Cyp46a1 (Cyp46a1 protein), Rattus norvegicus [F7EN52]

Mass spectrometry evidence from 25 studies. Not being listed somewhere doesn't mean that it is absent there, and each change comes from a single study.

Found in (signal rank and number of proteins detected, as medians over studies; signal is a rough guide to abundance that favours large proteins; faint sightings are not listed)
medial amygdala	rank 1100 of 4500 (1 study)
medial prefrontal cortex	rank 1200 of 4500 (1 study)
frontal cortex	rank 1500 of 5800 (2 studies, 1100 to 1900)
nucleus accumbens	rank 1700 of 5900 (2 studies, 1400 to 1900)
hippocampus	rank 1500 of 4600 (8 studies, middle half 1300 to 1700)
brain	rank 1400 of 3600 (4 studies, 1000 to 1700)
neocortex	rank 1400 of 3300 (1 study)
spinal cord	rank 2500 of 6700 (2 studies, 2100 to 2900)
cerebral cortex	rank 2300 of 3900 (1 study)
cortical neurons	rank 3200 of 4700 (1 study)
neurointermediate lobe of pituitary	rank 4900 of 7800 (1 study)

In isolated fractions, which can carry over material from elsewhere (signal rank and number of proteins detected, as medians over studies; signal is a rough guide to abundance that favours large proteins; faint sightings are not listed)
frontal cortex, synaptosomes	rank 790 of 6700 (1 study)
brain, synaptic vesicles	rank 560 of 3200 (1 study)
hippocampus, synaptosomes	rank 520 of 2100 (1 study)
hippocampus, synaptoneurosomes	rank 880 of 3800 (1 study)

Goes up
1 day of differentiation vs undifferentiated myoblasts — membrane-enriched fraction of rat L6 myoblast cell line differentiated into myotubes — 2.3× (n=3)
3 days of differentiation vs undifferentiated myoblasts — membrane-enriched fraction of rat L6 myoblast cell line differentiated into myotubes — 3.2× (n=3)
7-day myotubes vs undifferentiated myoblasts — membrane-enriched fraction of rat L6 myoblast cell line differentiated into myotubes — 2.5× (n=3)